## Wasf3, Wiskott-Aldrich syndrome protein family member, Rattus norvegicus

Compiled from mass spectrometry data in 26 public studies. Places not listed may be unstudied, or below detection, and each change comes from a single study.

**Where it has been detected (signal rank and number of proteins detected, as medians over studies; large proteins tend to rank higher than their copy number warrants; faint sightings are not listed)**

  medial prefrontal cortex [no. 1200 of 4500 (1 study)]
  frontal cortex [no. 1500 of 4800 (1 study)]
  visual cortex [no. 1000 of 1900 (1 study)]
  brain [no. 1400 of 3300 (5 studies, 1200 to 2000)]
  medial amygdala [no. 1700 of 4500 (1 study)]
  cerebellum molecular layer [no. 2000 of 5100 (1 study)]
  hippocampus [no. 1800 of 4200 (10 studies, middle half 1600 to 1900)]
  spinal dorsal horn [no. 1200 of 1700 (1 study)]
  nucleus accumbens [no. 2300 of 5900 (2 studies, 1500 to 3100)]
  cerebellar white matter [no. 2100 of 4900 (1 study)]
  neocortex [no. 2000 of 3300 (1 study)]
  cerebral cortex [no. 2500 of 3900 (1 study)]
  neurointermediate lobe of pituitary [no. 3900 of 7300 (2 studies, 3300 to 4500)]

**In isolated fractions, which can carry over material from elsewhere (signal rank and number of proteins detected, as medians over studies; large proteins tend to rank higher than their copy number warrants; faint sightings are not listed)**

  brain, synaptic vesicles [no. 900 of 3200 (1 study)]

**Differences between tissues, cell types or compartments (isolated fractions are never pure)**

  synaptic vesicle fraction vs synaptosome fraction, in Rattus norvegicus brain: 1.6x lower (n=3)
  brain vs liver, in Rattus norvegicus: quantified only in brain (n=3)